**SMG6 (Bms1-type G domain-containing protein), Gallus gallus**

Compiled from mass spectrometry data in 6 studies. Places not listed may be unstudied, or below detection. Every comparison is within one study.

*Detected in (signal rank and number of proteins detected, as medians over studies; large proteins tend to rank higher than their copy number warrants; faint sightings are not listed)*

- midbrain | no. 740 of 5800 (1 study)
- DT40 cells | no. 880 of 4100 (1 study)
- bursa of Fabricius (Gallus gallus with Reticuloendotheliosis virus) | no. 1300 of 5600 (1 study)
- chondrogenic micromass culture | no. 1600 of 5900 (1 study)
- liver | no. 2400 of 5300 (1 study)

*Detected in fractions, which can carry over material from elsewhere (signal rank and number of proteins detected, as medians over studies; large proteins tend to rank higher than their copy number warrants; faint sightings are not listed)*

- DT40 cells, chromatin | no. 1300 of 5700 (1 study)

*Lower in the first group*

- chondrogenic micromass cultures from chicken embryonic limb bud chondroprogenitor cells; day 6 vs day 1 of chondrogenic culture: 1.6-fold (n=3)

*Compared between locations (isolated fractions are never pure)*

- Gallus gallus embryo cells; migrasomes (collagen) vs cell body: 1.6-fold lower (n=3)
- Gallus gallus embryo cells; migrasomes (trypsin) vs cell body: 1.6-fold lower (n=2)